**Proteome of Atxn2l-knockout versus wild-type mouse embryonic fibroblasts**

Embryonic fibroblasts lacking Ataxin-2-like (ATXN2L) were compared with wild-type fibroblasts by label-free whole-proteome mass spectrometry. ATXN2L is a mostly nuclear RNA-binding protein related to ataxin-2, which forms stress granules and is mutated by polyglutamine expansion in spinocerebellar ataxia type 2. ATXN2L is essential for embryonic development, so fibroblasts were derived from embryos before lethality.

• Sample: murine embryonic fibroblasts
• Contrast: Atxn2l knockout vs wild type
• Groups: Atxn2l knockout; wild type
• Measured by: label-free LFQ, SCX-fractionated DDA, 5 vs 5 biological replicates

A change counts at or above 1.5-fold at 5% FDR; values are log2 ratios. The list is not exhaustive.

Of 4095 proteins tested, 1 was higher and 1 lower in “Atxn2l knockout” than in “wild type”.

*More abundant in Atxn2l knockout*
Cthrc1 (Collagen triple helix repeat-containing protein 1) [Q9D1D6]: +0.8, 5/5 agree, q=0.02.

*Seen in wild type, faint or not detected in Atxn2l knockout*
Atxn2l (Ataxin-2-like protein) [Q7TQH0]: 5/5 replicates.

Loss of ATXN2L has little detectable effect on steady-state protein levels in these cells. Atxn2l itself is detected only in wild-type cells, confirming the knockout. Collagen triple helix repeat-containing protein 1, a secreted extracellular matrix-associated factor, rises modestly.